## acox3, Acyl-coenzyme A oxidase, Danio rerio [Q7T2B6]

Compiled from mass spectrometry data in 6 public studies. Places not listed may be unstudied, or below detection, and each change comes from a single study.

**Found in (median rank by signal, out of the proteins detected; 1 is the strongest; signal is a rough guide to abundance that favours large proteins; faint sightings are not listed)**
* gut: no. 220 of 480 (1 study)
* liver: no. 580 of 3000 (2 studies, 400 to 770)
* eye: no. 1500 of 2700 (1 study)
* PAC2 cells: no. 2600 of 6400 (1 study)
* ventricle: no. 2900 of 5000 (1 study)
* atrium: no. 3400 of 5300 (1 study)

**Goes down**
* whole eyes of adult zebrafish; bbs1 knockout vs wild type: 3.3-fold (n=4)
* zebrafish PAC2 embryonic cell line cultured cells; day 14 (stationary phase) vs day 8 (exponential phase): 1.5-fold (n=4)
* zebrafish PAC2 embryonic cell line cultured cells; day 28 (late stationary phase) vs day 4 (early exponential phase): 2.1-fold (n=3)
* zebrafish PAC2 embryonic cell line cultured cells; day 18 (early stationary phase) vs day 7 (mid-exponential phase): 2.6-fold (n=3)